Title: PP_5392, Beta-propeller fold lactonase family protein, Pseudomonas putida

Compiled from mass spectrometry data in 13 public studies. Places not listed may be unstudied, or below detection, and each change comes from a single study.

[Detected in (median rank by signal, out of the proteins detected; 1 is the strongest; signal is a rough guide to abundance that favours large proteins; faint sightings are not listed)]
• cultured cells | #440 of 2000 (13 studies, middle half 320 to 840)

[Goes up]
• engineered Pseudomonas putida KT2440 strain 2162 cells | gacA deletion vs parent strain | 1.5× (n=4)
• cells of engineered Pseudomonas putida KT2440 strains | evolved strain LSM1 vs parental strain JE3692, both in glucose minimal medium | 5.2× (n=4)
• cells of engineered Pseudomonas putida KT2440 strains | evolved strain LSM1 vs parental strain JE3692, both in high sugar mixture medium | 2.5× (n=4)
• Pseudomonas putida KT2440 engineered strain 2595 | 48 h vs 8 h in deepwell plates | 1.7× (n=3)
• Pseudomonas putida KT2440 CRISPRi strains engineered for isoprenol production | CRISPRi PP_0368+PP_0437 vs control strain | 2.3× (n=3)
• Pseudomonas putida KT2440 CRISPRi strains engineered for isoprenol production | CRISPRi PP_0368+PP_0528+PP_0812 vs control strain | 2.4× (n=3)
• Pseudomonas putida KT2440 CRISPRi strains engineered for isoprenol production | CRISPRi PP_0368+PP_0751+PP_0812+PP_0815 vs control strain | 3.1× (n=3)
• Pseudomonas putida KT2440 CRISPRi strains engineered for isoprenol production | CRISPRi PP_0368+PP_0812+PP_0813+PP_0815 vs control strain | 2.9× (n=3); this study has 7 more such comparisons

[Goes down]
• Pseudomonas putida KT2440 strain HGL0496 cultured in M9 glucose medium | isoprenol vs no isoprenol | 2× (n=3)
• Pseudomonas putida KT2440 strain HGL0500 cultured in M9 glucose medium | isoprenol vs no isoprenol | 3× (n=3)
• Pseudomonas putida KT2440 strain HGL0638 cultured in M9 glucose medium | isoprenol vs no isoprenol | 23× (n=3)
• Pseudomonas putida KT2440 cells in early exponential growth | 30 mM NaF vs no NaF in PP_3125 deletion | 1.9× (n=3)